## Gallus gallus DDI2 Uncharacterized protein

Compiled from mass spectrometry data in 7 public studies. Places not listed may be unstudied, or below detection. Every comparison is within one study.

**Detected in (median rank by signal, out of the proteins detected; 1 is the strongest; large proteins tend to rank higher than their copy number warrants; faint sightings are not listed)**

* midbrain: no. 920 of 5800 (1 study)
* DT40 cells: no. 1100 of 4100 (1 study)
* liver: no. 1600 of 5300 (1 study)
* brain: no. 2000 of 6300 (1 study)
* bursa of Fabricius (Gallus gallus with Reticuloendotheliosis virus): no. 1900 of 5600 (1 study)
* chondrogenic micromass culture: no. 2200 of 5900 (1 study)

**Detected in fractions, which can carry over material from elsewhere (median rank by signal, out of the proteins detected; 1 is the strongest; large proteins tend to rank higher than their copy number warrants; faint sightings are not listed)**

* DT40 cells, chromatin: no. 900 of 4200 (1 study)

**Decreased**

* day 15 vs day 1 of chondrogenic culture [chondrogenic micromass cultures from chicken embryonic limb bud chondroprogenitor cells]: 3.2× (n=3)
* day 6 vs day 1 of chondrogenic culture [chondrogenic micromass cultures from chicken embryonic limb bud chondroprogenitor cells]: 1.7× (n=3)

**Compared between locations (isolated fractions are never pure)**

* migrasomes (collagen) vs cell body [Gallus gallus embryo cells]: 1.5× lower (n=3)
* migrasomes (trypsin) vs cell body [Gallus gallus embryo cells]: 1.7× lower (n=2)